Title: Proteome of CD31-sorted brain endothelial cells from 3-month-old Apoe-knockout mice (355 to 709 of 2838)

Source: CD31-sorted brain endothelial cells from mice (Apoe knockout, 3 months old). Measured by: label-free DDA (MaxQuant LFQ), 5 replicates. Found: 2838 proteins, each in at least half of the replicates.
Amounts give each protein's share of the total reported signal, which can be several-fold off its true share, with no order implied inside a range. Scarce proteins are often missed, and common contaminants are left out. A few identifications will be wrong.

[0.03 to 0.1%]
ATP-binding cassette sub-family C member 4 (Abcc4); Broad substrate specificity ATP-binding cassette transporter ABCG2 (Abcg2); Lysophosphatidylserine lipase ABHD12 (Abhd12); 3-ketoacyl-CoA thiolase A, peroxisomal (Acaa1a); Complex I assembly factor ACAD9, mitochondrial (Acad9); Short-chain specific acyl-CoA dehydrogenase, mitochondrial (Acads); Short/branched chain specific acyl-CoA dehydrogenase, mitochondrial (Acadsb); Acyl-coenzyme A thioesterase 13 (Acot13); Medium-chain acyl-CoA ligase ACSF2, mitochondrial (Acsf2); Alpha-adducin (Add1); Alcohol dehydrogenase class-3 (Adh5); Afadin (Afdn); Adenosylhomocysteinase (Ahcy); Putative adenosylhomocysteinase 3 (Ahcyl2); Aldehyde dehydrogenase family 3 member A2 (Aldh3a2); Fructose-bisphosphate aldolase C (Aldoc); THO complex subunit 4 (Alyref/Alyref2); AP-1 complex subunit beta-1 (Ap1b1); AP-2 complex subunit alpha-1 (Ap2a1); AP-2 complex subunit alpha-2 (Ap2a2); AP-2 complex subunit beta (Ap2b1); AP-2 complex subunit mu (Ap2m1); Adipocyte plasma membrane-associated protein (Apmap); Coatomer subunit delta (Arcn1); Arginine and glutamate-rich protein 1 (Arglu1); Actin-related protein 2/3 complex subunit 4 (Arpc4).
Atlastin-3 (Atl3); Calcium-transporting ATPase (Atp2b3); ATP synthase F(0) complex subunit k, mitochondrial (Atp5mk); B-cell receptor-associated protein 31 (Bcap31); Bcl-2-associated transcription factor 1 (Bclaf1); D-beta-hydroxybutyrate dehydrogenase, mitochondrial (Bdh1); Serine hydrolase BPHL (Bphl); Cullin-associated NEDD8-dissociated protein 1 (Cand1); F-actin-capping protein subunit beta (Capzb); Calpastatin (Cast); Caveolae-associated protein 3 (Cavin3); Carbonyl reductase [NADPH] 1 (Cbr1); PAT complex subunit CCDC47 (Ccdc47); T-complex protein 1 subunit gamma (Cct3); T-complex protein 1 subunit delta (Cct4); T-complex protein 1 subunit epsilon (Cct5); T-complex protein 1 subunit zeta (Cct6a); T-complex protein 1 subunit eta (Cct7); T-complex protein 1 subunit theta (Cct8); CD151 antigen (Cd151); CD2-associated protein (Cd2ap); Cadherin-5 (Cdh5); Phosphatidate cytidylyltransferase 2 (Cds2); MICOS complex subunit Mic19 (Chchd3); MICOS complex subunit Mic25 (Chchd6); Cytoskeleton-associated protein 4 (Ckap4).
Chloride intracellular channel protein 1 (Clic1); UMP-CMP kinase 2, mitochondrial (Cmpk2); Cytosolic non-specific dipeptidase (Cndp2); Coatomer subunit alpha (Copa); Coatomer subunit beta (Copb1); Cytochrome c oxidase subunit 6A1, mitochondrial (Cox6a1); Cytochrome c oxidase subunit 7A2, mitochondrial (Cox7a2); Carnitine O-palmitoyltransferase 1, liver isoform (Cpt1a); Carnitine O-palmitoyltransferase 2, mitochondrial (Cpt2); Cysteine-rich protein 1 (Crip1); Exportin-2 (Cse1l); Cathepsin B (Ctsb); Src substrate cortactin (Cttn); Cytochrome b5 type B (Cyb5b); Cytochrome c, somatic (Cycs); Cytochrome P450 (Cyp2d22); Aspartate--tRNA ligase, cytoplasmic (Dars1); Lipoamide acyltransferase component of branched-chain alpha-keto acid dehydrogenase complex, mitochondrial (Dbt); Dynactin subunit 1 (Dctn1); Dynactin subunit 2 (Dctn2); Aromatic-L-amino-acid decarboxylase (Ddc); Probable ATP-dependent RNA helicase DDX5 (Ddx5); DnaJ homolog subfamily A member 1 (Dnaja1); Dynamin-2 (Dnm2); Aspartyl aminopeptidase (Dnpep); Elongation factor 1-delta (Eef1d).
116 kDa U5 small nuclear ribonucleoprotein component (Eftud2); EH domain-containing protein 4 (Ehd4); Eukaryotic translation initiation factor 5A-1 (Eif5a/Eif5a2); ELAV-like protein 1 (Elavl1); ER membrane protein complex subunit 1 (Emc1); Echinoderm microtubule-associated protein-like 2 (Eml2); Endonuclease domain-containing 1 protein (Endod1); Autotaxin (Enpp2); EGF domain-specific O-linked N-acetylglucosamine transferase (Eogt); Band 4.1-like protein 2 (Epb41l2); Bifunctional glutamate/proline--tRNA ligase (Eprs1); Erlin-2 (Erlin2); Protein FAM162A (Fam162a); IgG receptor FcRn large subunit p51 (Fcgrt); Mitochondrial fission 1 protein (Fis1); Glycine amidinotransferase, mitochondrial (Gatm); Rab GDP dissociation inhibitor beta (Gdi2); Golgi apparatus protein 1 (Glg1); Glyoxalase domain-containing protein 4 (Glod4); Guanine nucleotide-binding protein G(s) subunit alpha isoforms XLas (Gnas); Guanine nucleotide-binding protein G(I)/G(S)/G(T) subunit beta-2 (Gnb2); Guanine nucleotide-binding protein G(I)/G(S)/G(O) subunit gamma-5 (Gng5); Aspartate aminotransferase, cytoplasmic (Got1); Neuronal membrane glycoprotein M6-a (Gpm6a); Gelsolin (Gsn); Glutathione S-transferase kappa 1 (Gstk1).
Histone H2A type 2-C (H2ac20/Hist2h2aa1); Histone H3.2 (H3c2); Vigilin (Hdlbp); 3-hydroxyisobutyrate dehydrogenase, mitochondrial (Hibadh); 3-hydroxyisobutyryl-CoA hydrolase, mitochondrial (Hibch); Adenosine 5'-monophosphoramidase HINT1 (Hint1); Adenosine 5'-monophosphoramidase HINT2 (Hint2); Huntingtin-interacting protein 1 (Hip1); Histone H2A type 1-P (Hist1h2ap/Hist1h2ao/Hist1h2an/…); Heterogeneous nuclear ribonucleoprotein A0 (Hnrnpa0); Heterogeneous nuclear ribonucleoproteins C1/C2 (Hnrnpc); Heterogeneous nuclear ribonucleoprotein F (Hnrnpf); Heterogeneous nuclear ribonucleoprotein Q (Hnrnpr); Heterogeneous nuclear ribonucleoprotein U-like protein 2 (Hnrnpul2); Hypoxanthine-guanine phosphoribosyltransferase (Hprt1); Estradiol 17-beta-dehydrogenase 11 (Hsd17b11); Very-long-chain 3-oxoacyl-CoA reductase (Hsd17b12); Heat shock 70 kDa protein 4 (Hspa4); Isoleucine--tRNA ligase, mitochondrial (Iars2); Isocitrate dehydrogenase [NADP] cytoplasmic (Idh1); Isocitrate dehydrogenase [NAD] subunit gamma 1, mitochondrial (Idh3g); Scaffold protein ILK (Ilk); Isochorismatase domain-containing protein 2A (Isoc2a); Inositol-3-phosphate synthase 1 (Isyna1); Junctional cadherin 5-associated protein (Jcad); Far upstream element-binding protein 2 (Khsrp).
Importin subunit beta-1 (Kpnb1); Keratin, type II cytoskeletal 8 (Krt8); Kinectin (Ktn1); Cytosol aminopeptidase (Lap3); Galectin-1 (Lgals1); LIM domain and actin-binding protein 1 (Lima1); Protein ERGIC-53 (Lman1); Vesicular integral-membrane protein VIP36 (Lman2); Lon protease homolog, mitochondrial (Lonp1); Alpha-2-macroglobulin receptor-associated protein (Lrpap1); Leucine-rich repeat-containing protein 59 (Lrrc59); Cation-dependent mannose-6-phosphate receptor (M6pr); Microtubule-actin cross-linking factor 1, isoforms 1/2/3/4 (Macf1); Core histone macro-H2A.1 (Macroh2a1); Methylcrotonoyl-CoA carboxylase subunit alpha, mitochondrial (Mccc1); Methylcrotonoyl-CoA carboxylase beta chain, mitochondrial (Mccc2); Macrophage migration inhibitory factor (Mif); Methylmalonyl-CoA mutase, mitochondrial (Mmut); Mitochondrial amidoxime reducing component 2 (Mtarc2); Mitochondrial carrier homolog 2 (Mtch2); Protein LYRIC (Mtdh); C-1-tetrahydrofolate synthase, cytoplasmic (Mthfd1); Myoferlin (Myof); ATP-dependent (S)-NAD(P)H-hydrate dehydratase (Naxd); Protein NDRG1 (Ndrg1); NADH dehydrogenase [ubiquinone] 1 alpha subcomplex subunit 10, mitochondrial (Ndufa10).
NADH dehydrogenase [ubiquinone] 1 alpha subcomplex subunit 12 (Ndufa12); NADH dehydrogenase [ubiquinone] 1 alpha subcomplex subunit 13 (Ndufa13); NADH dehydrogenase [ubiquinone] 1 alpha subcomplex subunit 2 (Ndufa2); Cytochrome c oxidase subunit NDUFA4 (Ndufa4); NADH dehydrogenase [ubiquinone] 1 alpha subcomplex subunit 5 (Ndufa5); NADH dehydrogenase [ubiquinone] 1 alpha subcomplex subunit 6 (Ndufa6); NADH dehydrogenase [ubiquinone] 1 alpha subcomplex subunit 7 (Ndufa7); NADH dehydrogenase [ubiquinone] 1 beta subcomplex subunit 10 (Ndufb10); NADH dehydrogenase [ubiquinone] 1 beta subcomplex subunit 4 (Ndufb4); NADH dehydrogenase [ubiquinone] iron-sulfur protein 4, mitochondrial (Ndufs4); NADH dehydrogenase [ubiquinone] iron-sulfur protein 5 (Ndufs5); NADH dehydrogenase [ubiquinone] iron-sulfur protein 8, mitochondrial (Ndufs8); NADH dehydrogenase [ubiquinone] flavoprotein 2, mitochondrial (Ndufv2); Nestin (Nes); Protein Niban 2 (Niban2); Nucleoside diphosphate kinase B (Nme2); BOS complex subunit NOMO1 (Nomo1); Nitric oxide synthase 3 (Nos3); Puromycin-sensitive aminopeptidase (Npepps); Nucleobindin-1 (Nucb1); Nuclear mitotic apparatus protein 1 (Numa1); 2-oxoglutarate dehydrogenase-like, mitochondrial (Ogdhl); Paralemmin-1 (Palm); Palmdelphin (Palmd); Poly(rC)-binding protein 1 (Pcbp1); Purkinje cell protein 4-like protein 1 (Pcp4l1).
Programmed cell death 6-interacting protein (Pdcd6ip); PDZ and LIM domain protein 5 (Pdlim5); Podocalyxin (Podxl); NADPH--cytochrome P450 reductase (Por); Protein phosphatase 1 regulatory subunit 1B (Ppp1r1b); Palmitoyl-protein thioesterase 1 (Ppt1); Peroxiredoxin-4 (Prdx4); Glucosidase 2 subunit beta (Prkcsh); Pre-mRNA-processing factor 19 (Prpf19); Pre-mRNA-processing-splicing factor 8 (Prpf8); Prosaposin (Psap); Proteasome subunit alpha type-1 (Psma1); Polypyrimidine tract-binding protein 1 (Ptbp1); Prostaglandin reductase-3 (Ptgr3); Transcriptional activator protein Pur-alpha (Pura); Paxillin (Pxn); Glycogen phosphorylase, brain form (Pygb); Ras-related protein Rab-10 (Rab10); Ras-related C3 botulinum toxin substrate 1 (Rac1/Rac3); Small ribosomal subunit protein RACK1 (Rack1); Ras-interacting protein 1 (Rasip1); Retinol-binding protein 1 (Rbp1); Reticulocalbin-2 (Rcn2); Radixin (Rdx); Transforming protein RhoA (Rhoa); Ribonuclease inhibitor (Rnh1).
Large ribosomal subunit protein uL16 (Rpl10/Rpl10l); Large ribosomal subunit protein uL1 (Rpl10a); Large ribosomal subunit protein uL5 (Rpl11); Large ribosomal subunit protein uL11 (Rpl12); Large ribosomal subunit protein uL13 (Rpl13a); Large ribosomal subunit protein uL22 (Rpl17); Large ribosomal subunit protein eL18 (Rpl18); Large ribosomal subunit protein uL23 (Rpl23a); Large ribosomal subunit protein uL24 (Rpl26); Large ribosomal subunit protein eL27 (Rpl27); Large ribosomal subunit protein uL15 (Rpl27a); Large ribosomal subunit protein eL28 (Rpl28); Large ribosomal subunit protein eL31 (Rpl31); Large ribosomal subunit protein eL34 (Rpl34); Large ribosomal subunit protein uL18 (Rpl5); Large ribosomal subunit protein uL2 (Rpl8); Large ribosomal subunit protein uL6 (Rpl9); Large ribosomal subunit protein P1 (Rplp1); Small ribosomal subunit protein uS17 (Rps11); Small ribosomal subunit protein uS15 (Rps13); Small ribosomal subunit protein uS11 (Rps14); Small ribosomal subunit protein uS19 (Rps15); Small ribosomal subunit protein uS9 (Rps16); Small ribosomal subunit protein eS17 (Rps17); Small ribosomal subunit protein uS13 (Rps18); Small ribosomal subunit protein uS5 (Rps2).
Small ribosomal subunit protein uS10 (Rps20); Small ribosomal subunit protein eS25 (Rps25); Small ribosomal subunit protein eS26 (Rps26); Small ribosomal subunit protein uS7 (Rps5); Small ribosomal subunit protein eS6 (Rps6); Small ribosomal subunit protein eS7 (Rps7); Small ribosomal subunit protein eS8 (Rps8); Small ribosomal subunit protein uS4 (Rps9); Ras-related protein R-Ras (Rras); Ras suppressor protein 1 (Rsu1); Reticulon-1 (Rtn1); Protein S100-A13 (S100a13); Phosphatidylinositol-3-phosphatase SAC1 (Sacm1l); Scaffold attachment factor B1 (Safb); Deoxynucleoside triphosphate triphosphohydrolase SAMHD1 (Samhd1); Sorting and assembly machinery component 50 homolog (Samm50); Saccharopine dehydrogenase-like oxidoreductase (Sccpdh); Sterol carrier protein 2 (Scp2); Vesicle-trafficking protein SEC22b (Sec22b); Protein transport protein Sec31A (Sec31a); Septin-2 (Septin2); Septin-9 (Septin9); SERPINE1 mRNA-binding protein 1 (Serbp1); Serpin B6 (Serpinb6); Splicing factor 3B subunit 1 (Sf3b1); Splicing factor 3B subunit 3 (Sf3b3).
14-3-3 protein sigma (Sfn); Sideroflexin-1 (Sfxn1); Sideroflexin-3 (Sfxn3); Monocarboxylate transporter 1 (Slc16a1); Excitatory amino acid transporter 1 (Slc1a3); Mitochondrial 2-oxoglutarate/malate carrier protein (Slc25a11); Mitochondrial glutamate carrier 2 (Slc25a18); Sodium-coupled neutral amino acid transporter 3 (Slc38a3); Band 3 anion transport protein (Slc4a1); Sodium- and chloride-dependent GABA transporter 3 (Slc6a11); Staphylococcal nuclease domain-containing protein 1 (Snd1); U5 small nuclear ribonucleoprotein 200 kDa helicase (Snrnp200); Sorbin and SH3 domain-containing protein 1 (Sorbs1); Sepiapterin reductase (Spr); Sulfide:quinone oxidoreductase, mitochondrial (Sqor); Sorcin (Sri); Serine/arginine-rich splicing factor 1 (Srsf1); Serine/arginine-rich splicing factor 3 (Srsf3); Serine/arginine-rich splicing factor 7 (Srsf7); Syntaxin-12 (Stx12); Syntaxin-binding protein 1 (Stxbp1); Succinate--CoA ligase [GDP-forming] subunit beta, mitochondrial (Suclg2); TAR DNA-binding protein 43 (Tardbp); T-complex protein 1 subunit alpha (Tcp1); Very-long-chain enoyl-CoA reductase (Tecr); Tight junction protein 2 (Tjp2).
Transmembrane 9 superfamily member 2 (Tm9sf2); Transmembrane emp24 domain-containing protein 10 (Tmed10); 182 kDa tankyrase-1-binding protein (Tnks1bp1); Tumor protein D52 (Tpd52); Tropomyosin alpha-1 chain (Tpm1); Tropomyosin 3, related sequence 7 (Tpm3-rs7); Nucleoprotein TPR (Tpr); Transcription intermediary factor 1-beta (Trim28); Tubulin alpha-1A chain (Tuba1a/Tuba3a); Thioredoxin (Txn); Ubiquitin-conjugating enzyme E2 N (Ube2n); Cytochrome b-c1 complex subunit 7 (Uqcrb); Vesicle-associated membrane protein-associated protein A (Vapa); Vesicle-associated membrane protein-associated protein B (Vapb); Vacuolar protein sorting-associated protein 35 (Vps35); von Willebrand factor (Vwf); 14-3-3 protein eta (Ywhah).

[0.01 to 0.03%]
Acyl-coenzyme A thioesterase 2, mitochondrial (Acot2); Aldo-keto reductase family 1 member B1 (Akr1b1); AP-1 complex subunit gamma-1 (Ap1g1); Actin-related protein 2/3 complex subunit 2 (Arpc2); Methylglutaconyl-CoA hydratase, mitochondrial (Auh); Calpain small subunit 1 (Capns1); DNA damage-binding protein 1 (Ddb1); Spliceosome RNA helicase Ddx39b (Ddx39b); Dehydrogenase/reductase SDR family member 1 (Dhrs1); DnaJ homolog subfamily C member 3 (Dnajc3); Dedicator of cytokinesis protein 9 (Dock9); Eukaryotic translation initiation factor 3 subunit A (Eif3a); Enhancer of rudimentary homolog (Erh); Ferrochelatase, mitochondrial (Fech); Peptidyl-prolyl cis-trans isomerase FKBP4 (Fkbp4); Far upstream element-binding protein 1 (Fubp1); Guanylate-binding protein 2 (Gbp2); Guanylate-binding protein 9 (Gbp9); Hepatoma-derived growth factor (Hdgf); High mobility group protein B2 (Hmgb2); Inward rectifier potassium channel 13 (Kcnj13); Alpha-ketoglutarate dehydrogenase component 4 (Kgd4).
Laminin subunit gamma-1 (Lamc1); NAD-dependent malic enzyme, mitochondrial (Me2); Mitochondrial pyruvate carrier 2 (Mpc2); Unconventional myosin-Ic (Myo1c); NADH dehydrogenase [ubiquinone] 1 beta subcomplex subunit 3 (Ndufb3); NADH dehydrogenase [ubiquinone] 1 beta subcomplex subunit 5, mitochondrial (Ndufb5); NADH dehydrogenase [ubiquinone] iron-sulfur protein 7, mitochondrial (Ndufs7); Nuclear pore complex protein Nup85 (Nup85); Nuclear pore complex protein Nup93 (Nup93); Proliferation-associated protein 2G4 (Pa2g4); Astrocytic phosphoprotein PEA-15 (Pea15); Phosphatidylinositol-binding clathrin assembly protein (Picalm); Proline dehydrogenase 1, mitochondrial (Prodh); Proteasome subunit alpha type-6 (Psma6); Proteasome activator complex subunit 1 (Psme1); Prostaglandin E synthase 3 (Ptges3); Ras-related protein Rab-1B (Rab1b); Regulator of chromosome condensation (Rcc1); Large ribosomal subunit protein eL14 (Rpl14); Large ribosomal subunit protein eL20 (Rpl18a); Large ribosomal subunit protein eL29 (Rpl29); Small ribosomal subunit protein eS28 (Rps28).
RuvB-like 1 (Ruvbl1); RuvB-like 2 (Ruvbl2); Structural maintenance of chromosomes protein 1A (Smc1a); SPARC-like protein 1 (Sparcl1); Lupus La protein homolog (Ssb); Synemin (Synm); General vesicular transport factor p115 (Uso1); von Willebrand factor A domain-containing protein 5A (Vwa5a).